## At3g07300 (Translation initiation factor eIF2B subunit beta) in Arabidopsis thaliana

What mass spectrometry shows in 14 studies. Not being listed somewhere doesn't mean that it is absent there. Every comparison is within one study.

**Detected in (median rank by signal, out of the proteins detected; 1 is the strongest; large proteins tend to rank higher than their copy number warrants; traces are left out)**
• mature pollen	rank 880 of 3700 (1 study)
• seed	rank 2300 of 7800 (1 study)
• dry seed	rank 1700 of 2800 (1 study)
• leaf	rank 2100 of 4000 (2 studies, 2000 to 2300)
• whole plant	rank 3100 of 4900 (3 studies, 1000 to 3200)
• seedling	rank 3500 of 6300 (3 studies, 2600 to 3600)

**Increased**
• leaves of 28-day-old Arabidopsis thaliana plants; pNHP1 line vs wild type: 3.7x (n=3)
• leaves of 28-day-old Arabidopsis thaliana plants; pNHP2 line vs wild type: 4x (n=3)
• seeds of Arabidopsis thaliana accession Col-0; imbibed (48 h) vs freshly harvested seeds, polysomal fraction: 2.5x (n=3)

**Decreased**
• rosette leaves of 7-week-old Arabidopsis thaliana Col-0 plants grown in short days; gnat7 knockout vs wild type: 3.6x (n=4)
• seeds of Arabidopsis thaliana accession Cvi-0; imbibed (48 h) vs after-ripened seeds, monosomal fraction: 3.3x (n=3)
• seeds of Arabidopsis thaliana accession Cvi-0 vs seeds of Arabidopsis thaliana accession Col-0; Cvi-0 vs Col-0, imbibed seeds, monosomal fraction: 5.4x (n=3)
• seeds of Arabidopsis thaliana accession Cvi-0 vs seeds of Arabidopsis thaliana accession Col-0; Cvi-0 vs Col-0, imbibed seeds, polysomal fraction: 2.7x (n=3)
• Arabidopsis thaliana Col-0 plants; nitrogen starvation vs control with nitrogen: 4.7x (n=4)
• Arabidopsis thaliana plants; carbon starvation vs control with carbon, in atg5 knockout: 1.9x (n=4)
• Arabidopsis thaliana plants; nitrogen starvation vs control with nitrogen, in atg5 knockout: 8.5x (n=4)
• Arabidopsis thaliana plants; carbon starvation vs control with carbon, in atg7 knockout: 2.8x (n=4); this study has 3 more such comparisons

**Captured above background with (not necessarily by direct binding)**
• anti-GFP pull-downs from leaves of adult Arabidopsis thaliana plants inoculated with Pseudomonas syringae pv. tomato DC3000 hrcC-; YFP-RH3 pull-down vs untransformed control, Pst DC3000 hrcC- inoculated: quantified only in RH3 hrcC- (n=3)
• anti-GFP pull-downs from leaves of adult Arabidopsis thaliana plants inoculated with Pseudomonas syringae pv. tomato DC3000 (HopZ1a); YFP-RH3 pull-down vs untransformed control, Pst DC3000 (HopZ1a) inoculated: quantified only in RH3 HopZ1a (n=3)